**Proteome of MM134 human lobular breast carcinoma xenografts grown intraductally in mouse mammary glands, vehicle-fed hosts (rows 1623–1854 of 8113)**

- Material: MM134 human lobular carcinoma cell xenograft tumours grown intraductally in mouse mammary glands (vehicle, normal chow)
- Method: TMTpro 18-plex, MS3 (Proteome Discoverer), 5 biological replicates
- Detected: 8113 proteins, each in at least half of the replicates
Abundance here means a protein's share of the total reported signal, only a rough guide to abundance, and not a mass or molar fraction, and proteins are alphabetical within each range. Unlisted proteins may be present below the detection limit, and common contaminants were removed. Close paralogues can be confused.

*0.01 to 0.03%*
- Acetyl-CoA carboxylase 1 (Acaca) from Mus musculus
- Very long-chain specific acyl-CoA dehydrogenase, mitochondrial (Acadvl) from Mus musculus
- Acyl-CoA-binding domain-containing protein 7 (ACBD7) from Homo sapiens
- Angiotensin-converting enzyme (ACE) from Homo sapiens
- Alpha-actinin-4 (Actn4) from Mus musculus
- Adenosine kinase (ADK) from Homo sapiens
- Adenylosuccinate lyase (ADSL) from Homo sapiens
- Aftiphilin (AFTPH) from Homo sapiens
- Anterior gradient protein 2 homolog (AGR2) from Homo sapiens
- Ankyrin repeat domain-containing protein 13D (ANKRD13D) from Homo sapiens
- AP-2 complex subunit alpha-2 (Ap2a2) from Mus musculus
- AP-2 complex subunit mu (AP2M1) from Homo sapiens
- AP-3 complex subunit sigma-1 (AP3S1) from Homo sapiens
- AP-3 complex subunit sigma-2 (AP3S2) from Homo sapiens
- Apolipoprotein A-II (Apoa2) from Mus musculus
- ADP-ribosylation factor GTPase-activating protein 1 (ARFGAP1) from Homo sapiens
- ADP-ribosylation factor-like protein 6-interacting protein 4 (ARL6IP4) from Homo sapiens
- Outer mitochondrial transmembrane helix translocase (ATAD1) from Homo sapiens
- Copper transport protein ATOX1 (ATOX1) from Homo sapiens
- V-type proton ATPase subunit F (Atp6v1f) from Mus musculus
- Apoptosis regulator BAX (BAX) from Homo sapiens
- Basal cell adhesion molecule (Bcam) from Mus musculus
- Dehydrogenase/reductase SDR family member 6 (BDH2) from Homo sapiens
- Myc box-dependent-interacting protein 1 (Bin1) from Mus musculus
- Biliverdin reductase A (BLVRA) from Homo sapiens
- BolA-like protein 2 (BOLA2) from Homo sapiens
- Calreticulin (Calr) from Mus musculus
- Calumenin (Calu) from Mus musculus
- Calpain-1 catalytic subunit (Capn1) from Mus musculus
- F-actin-uncapping protein LRRC16A (CARMIL1) from Homo sapiens
- Carbonyl reductase [NADPH] 2 (Cbr2) from Mus musculus
- Coiled-coil domain-containing protein 90B, mitochondrial (CCDC90B) from Homo sapiens
- Leukocyte surface antigen CD47 (CD47) from Homo sapiens
- Leukocyte surface antigen CD47 (Cd47) from Mus musculus
- Pre-mRNA-processing factor 17 (CDC40) from Homo sapiens
- Carboxylesterase 1F (Ces1f) from Mus musculus
- Charged multivesicular body protein 4a (CHMP4A) from Homo sapiens
- Anamorsin (CIAPIN1) from Homo sapiens
- Clusterin (CLU) from Homo sapiens
- CCR4-NOT transcription complex subunit 9 (CNOT9) from Homo sapiens
- Coatomer subunit gamma-2 (COPG2) from Homo sapiens
- Cytochrome c oxidase subunit 7C, mitochondrial (COX7C) from Homo sapiens
- Cyclic AMP-responsive element-binding protein 1 (CREB1) from Homo sapiens
- Tyrosine-protein kinase CSK (CSK) from Homo sapiens
- Chondroitin sulfate proteoglycan 4 (Cspg4) from Mus musculus
- Cystatin-C (CST3) from Homo sapiens
- Catenin beta-1 (CTNNB1) from Homo sapiens
- Protein CutA (CUTA) from Homo sapiens
- Cytochrome b5 type B (CYB5B) from Homo sapiens
- Cytochrome c1, heme protein, mitochondrial (CYC1) from Homo sapiens
- Acyl-CoA-binding protein (DBI) from Homo sapiens
- Dynactin subunit 1 (DCTN1) from Homo sapiens
- Peroxisomal 2,4-dienoyl-CoA reductase [(3E)-enoyl-CoA-producing] (DECR2) from Homo sapiens
- DnaJ homolog subfamily C member 13 (DNAJC13) from Homo sapiens
- DnaJ homolog subfamily C member 8 (DNAJC8) from Homo sapiens
- Desmoglein-2 (DSG2) from Homo sapiens
- Extracellular matrix protein 1 (Ecm1) from Mus musculus
- Proteasome adapter and scaffold protein ECM29 (ECPAS) from Homo sapiens
- EF-hand domain-containing protein D2 (Efhd2) from Mus musculus
- Eukaryotic translation initiation factor 3 subunit G (EIF3G) from Homo sapiens
- Eukaryotic translation initiation factor 5B (Eif5b) from Mus musculus
- Ribosomal RNA small subunit methyltransferase NEP1 (EMG1) from Homo sapiens
- Epoxide hydrolase 1 (Ephx1) from Mus musculus
- Epiplakin (EPPK1) from Homo sapiens
- S-formylglutathione hydrolase (Esd) from Mus musculus
- Epithelial splicing regulatory protein 1 (ESRP1) from Homo sapiens
- Protein FAM3C (FAM3C) from Homo sapiens
- Fibulin-1 (Fbln1) from Mus musculus
- Flavin-containing monooxygenase 1 (Fmo1) from Mus musculus
- Hepatocyte nuclear factor 3-alpha (FOXA1) from Homo sapiens
- FYVE and coiled-coil domain-containing protein 1 (FYCO1) from Homo sapiens
- Ras GTPase-activating protein-binding protein 2 (G3BP2) from Homo sapiens
- Transcriptional repressor p66-beta (Gatad2b) from Mus musculus
- Lysosomal acid glucosylceramidase (Gba1) from Mus musculus
- Grancalcin (GCA) from Homo sapiens
- Alpha-galactosidase A (Gla) from Mus musculus
- Glutaredoxin-3 (GLRX3) from Homo sapiens
- Glutamine synthetase (Glul) from Mus musculus
- Guanine nucleotide-binding protein G(I)/G(S)/G(O) subunit gamma-12 (GNG12) from Homo sapiens
- EKC/KEOPS complex subunit GON7 (GON7) from Homo sapiens
- Aspartate aminotransferase, mitochondrial (Got2) from Mus musculus
- Glutathione S-transferase omega-1 (Gsto1) from Mus musculus
- General transcription factor 3C polypeptide 2 (GTF3C2) from Homo sapiens
- Hydroxyacylglutathione hydrolase, mitochondrial (HAGH) from Homo sapiens
- Histone acetyltransferase type B catalytic subunit (HAT1) from Homo sapiens
- Probable E3 ubiquitin-protein ligase HERC4 (HERC4) from Homo sapiens
- Protein HID1 (HID1) from Homo sapiens
- Huntingtin-interacting protein 1 (HIP1) from Homo sapiens
- Porphobilinogen deaminase (HMBS) from Homo sapiens
- Heterogeneous nuclear ribonucleoprotein A/B (HNRNPAB) from Homo sapiens
- Endoplasmin (HSP90B1) from Homo sapiens
- Endoplasmic reticulum chaperone BiP (HSPA5) from Homo sapiens
- Putative hydroxypyruvate isomerase (Hyi) from Mus musculus
- Interleukin-1 receptor antagonist protein (IL1RN) from Homo sapiens
- Scaffold protein ILK (ILK) from Homo sapiens
- Integrin-linked kinase-associated serine/threonine phosphatase 2C (ILKAP) from Homo sapiens
- Importin-11 (IPO11) from Homo sapiens
- Importin-5 (IPO5) from Homo sapiens
- Inter-alpha-trypsin inhibitor heavy chain H1 (Itih1) from Mus musculus
- Lysine-specific demethylase 3B (KDM3B) from Homo sapiens
- Alpha-ketoglutarate dehydrogenase component 4 (KGD4) from Homo sapiens
- Ketohexokinase (KHK) from Homo sapiens
- Uncharacterized protein KIAA1143 (KIAA1143) from Homo sapiens
- Kinesin-like protein KIF3B (KIF3B) from Homo sapiens
- Kinesin light chain 2 (KLC2) from Homo sapiens
- L-2-hydroxyglutarate dehydrogenase, mitochondrial (L2HGDH) from Homo sapiens
- Hormone-sensitive lipase (Lipe) from Mus musculus
- VIP36-like protein (LMAN2L) from Homo sapiens
- Lymphocyte-specific protein 1 (Lsp1) from Mus musculus
- Mitotic spindle assembly checkpoint protein MAD1 (MAD1L1) from Homo sapiens
- Amine oxidase [flavin-containing] B (Maob) from Mus musculus
- Microtubule-associated protein tau (MAPT) from Homo sapiens
- Matrin-3 (MATR3) from Homo sapiens
- Myoglobin (Mb) from Mus musculus
- DNA replication licensing factor MCM7 (MCM7) from Homo sapiens
- LRP chaperone MESD (MESD) from Homo sapiens
- Protein MIX23 (MIX23) from Homo sapiens
- Large ribosomal subunit protein mL50 (MRPL50) from Homo sapiens
- Small ribosomal subunit protein uS11m (MRPS11) from Homo sapiens
- Mucin-1 (MUC1) from Homo sapiens
- Mucin-5AC (MUC5AC) from Homo sapiens
- Myeloid-derived growth factor (MYDGF) from Homo sapiens
- Nucleosome assembly protein 1-like 1 (NAP1L1) from Homo sapiens
- Neurochondrin (NCDN) from Homo sapiens
- NADH dehydrogenase [ubiquinone] 1 alpha subcomplex subunit 9, mitochondrial (NDUFA9) from Homo sapiens
- Acyl carrier protein, mitochondrial (NDUFAB1) from Homo sapiens
- NADH dehydrogenase [ubiquinone] 1 beta subcomplex subunit 11, mitochondrial (NDUFB11) from Homo sapiens
- NADH dehydrogenase [ubiquinone] iron-sulfur protein 6, mitochondrial (NDUFS6) from Homo sapiens
- Negative elongation factor E (NELFE) from Homo sapiens
- Nuclear transcription factor Y subunit gamma (NFYC) from Homo sapiens
- Nipped-B-like protein (NIPBL) from Homo sapiens
- Putative nucleoside diphosphate kinase (NME2P1) from Homo sapiens
- Nicotinamide/nicotinic acid mononucleotide adenylyltransferase 3 (NMNAT3) from Homo sapiens
- Nucleophosmin (NPM1) from Homo sapiens
- Nuclear mitotic apparatus protein 1 (Numa1) from Mus musculus
- Nuclear pore complex protein Nup205 (NUP205) from Homo sapiens
- 3-oxoacyl-[acyl-carrier-protein] synthase, mitochondrial (OXSM) from Homo sapiens
- Lymphokine-activated killer T-cell-originated protein kinase (PBK) from Homo sapiens
- Programmed cell death protein 10 (Pdcd10) from Mus musculus
- Programmed cell death 6-interacting protein (PDCD6IP) from Homo sapiens
- Programmed cell death 6-interacting protein (Pdcd6ip) from Mus musculus
- Phosphoribosylformylglycinamidine synthase (PFAS) from Homo sapiens
- Serine/threonine-protein phosphatase PGAM5, mitochondrial (PGAM5) from Homo sapiens
- Phosphoglycerate kinase 1 (Pgk1) from Mus musculus
- Membrane-associated progesterone receptor component 1 (PGRMC1) from Homo sapiens
- PIH1 domain-containing protein 1 (PIH1D1) from Homo sapiens
- Plakophilin-3 (PKP3) from Homo sapiens
- Polymerase delta-interacting protein 3 (POLDIP3) from Homo sapiens
- DNA-directed RNA polymerase II subunit GRINL1A, isoforms 4/5 (POLR2M) from Homo sapiens
- POU domain, class 2, transcription factor 1 (POU2F1) from Homo sapiens
- Phosphopantothenate--cysteine ligase (PPCS) from Homo sapiens
- Serine/threonine-protein phosphatase 2A catalytic subunit alpha isoform (Ppp2ca) from Mus musculus
- Palmitoyl-protein thioesterase 1 (Ppt1) from Mus musculus
- Ribose-phosphate pyrophosphokinase 1 (PRPS1) from Homo sapiens
- Peroxiredoxin-like 2A (PRXL2A) from Homo sapiens
- Proteasome activator complex subunit 1 (Psme1) from Mus musculus
- Serine/threonine-protein phosphatase 2A activator (PTPA) from Homo sapiens
- Partner of Y14 and mago (PYM1) from Homo sapiens
- Nicotinate-nucleotide pyrophosphorylase [carboxylating] (QPRT) from Homo sapiens
- Glutamyl-tRNA(Gln) amidotransferase subunit A, mitochondrial (QRSL1) from Homo sapiens
- Ras-related protein Rab-2B (RAB2B) from Homo sapiens
- Geranylgeranyl transferase type-2 subunit alpha (RABGGTA) from Homo sapiens
- RNA-binding protein 14 (RBM14) from Homo sapiens
- Reticulocalbin-1 (RCN1) from Homo sapiens
- REST corepressor 3 (RCOR3) from Homo sapiens
- DNA-binding protein RFX5 (RFX5) from Homo sapiens
- E3 ubiquitin-protein ligase BRE1B (RNF40) from Homo sapiens
- RNA polymerase II-associated protein 3 (RPAP3) from Homo sapiens
- Large ribosomal subunit protein eL27 (RPL27) from Homo sapiens
- Large ribosomal subunit protein eL32 (RPL32) from Homo sapiens
- Large ribosomal subunit protein uL29 (RPL35) from Homo sapiens
- Large ribosomal subunit protein eL33 (Rpl35a) from Mus musculus
- Regulatory-associated protein of mTOR (RPTOR) from Homo sapiens
- Pseudouridylate synthase RPUSD2 (RPUSD2) from Homo sapiens
- Ribonucleoside-diphosphate reductase subunit M2 (RRM2) from Homo sapiens
- Ribonucleoside-diphosphate reductase subunit M2 B (RRM2B) from Homo sapiens
- Replication termination factor 2 (RTF2) from Homo sapiens
- Protein S100-A6 (S100A6) from Homo sapiens
- Serine--tRNA ligase, cytoplasmic (SARS1) from Homo sapiens
- U4/U6.U5 tri-snRNP-associated protein 1 (SART1) from Homo sapiens
- Secernin-2 (SCRN2) from Homo sapiens
- Septin-2 (SEPTIN2) from Homo sapiens
- Pigment epithelium-derived factor (Serpinf1) from Mus musculus
- Kanadaptin (SLC4A1AP) from Homo sapiens
- SWI/SNF-related matrix-associated actin-dependent regulator of chromatin subfamily A member 2 (SMARCA2) from Homo sapiens
- Acid sphingomyelinase-like phosphodiesterase 3b (SMPDL3B) from Homo sapiens
- Alpha-synuclein (Snca) from Mus musculus
- Gamma-synuclein (SNCG) from Homo sapiens
- Vacuolar-sorting protein SNF8 (SNF8) from Homo sapiens
- U1 small nuclear ribonucleoprotein 70 kDa (SNRNP70) from Homo sapiens
- U1 small nuclear ribonucleoprotein A (SNRPA) from Homo sapiens
- Superoxide dismutase [Cu-Zn] (SOD1) from Homo sapiens
- Signal recognition particle subunit SRP68 (SRP68) from Homo sapiens
- Serine/arginine-rich splicing factor 11 (SRSF11) from Homo sapiens
- Stabilin-1 (Stab1) from Mus musculus
- Cohesin subunit SA-2 (STAG2) from Homo sapiens
- Striatin (STRN) from Homo sapiens
- Succinate--CoA ligase [ADP/GDP-forming] subunit alpha, mitochondrial (SUCLG1) from Homo sapiens
- Sulfite oxidase, mitochondrial (SUOX) from Homo sapiens
- Sushi domain-containing protein 2 (Susd2) from Mus musculus
- Transcription initiation factor TFIID subunit 7 (TAF7) from Homo sapiens
- Transgelin-2 (Tagln2) from Mus musculus
- T-box transcription factor TBX3 (TBX3) from Homo sapiens
- TRPM8 channel-associated factor 1 (TCAF1) from Homo sapiens
- Transcription elongation factor A protein 3 (TCEA3) from Homo sapiens
- Transcription elongation factor A protein-like 4 (TCEAL4) from Homo sapiens
- tRNA (guanine(6)-N(2))-methyltransferase THUMP3 (THUMPD3) from Homo sapiens
- Mitochondrial import inner membrane translocase subunit Tim13 (TIMM13) from Homo sapiens
- Mitochondrial import inner membrane translocase subunit TIM44 (TIMM44) from Homo sapiens
- Thymidine kinase, cytosolic (TK1) from Homo sapiens
- Transmembrane emp24 domain-containing protein 5 (TMED5) from Homo sapiens
- Transmembrane emp24 domain-containing protein 7 (TMED7) from Homo sapiens
- Protein disulfide-isomerase TMX3 (TMX3) from Homo sapiens
- Quinone oxidoreductase PIG3 (TP53I3) from Homo sapiens
- TSC22 domain family protein 4 (TSC22D4) from Homo sapiens
- Tubulin beta-4B chain (TUBB4B) from Homo sapiens
- NEDD8-conjugating enzyme Ubc12 (UBE2M) from Homo sapiens
- Ubiquilin-4 (UBQLN4) from Homo sapiens
- Ubiquitin-fold modifier-conjugating enzyme 1 (UFC1) from Homo sapiens
- UDP-glucose 6-dehydrogenase (UGDH) from Homo sapiens
- Uridine 5'-monophosphate synthase (UMPS) from Homo sapiens
- Uracil-DNA glycosylase (UNG) from Homo sapiens
- Intermembrane lipid transfer protein VPS13C (Vps13c) from Mus musculus
- WASH complex subunit 2 (Washc2) from Mus musculus
- Ribosome biogenesis protein WDR12 (WDR12) from Homo sapiens
- 5'-3' exoribonuclease 2 (XRN2) from Homo sapiens
- Y-box-binding protein 3 (YBX3) from Homo sapiens
- Zinc finger CCCH-type antiviral protein 1 (ZC3HAV1) from Homo sapiens
- Zinc finger C3HC-type protein 1 (ZC3HC1) from Homo sapiens
- Abscission/NoCut checkpoint regulator (ZFYVE19) from Homo sapiens
- Zinc finger protein 830 (ZNF830) from Homo sapiens
- Zinc-regulated GTPase metalloprotein activator 1B (ZNG1B) from Homo sapiens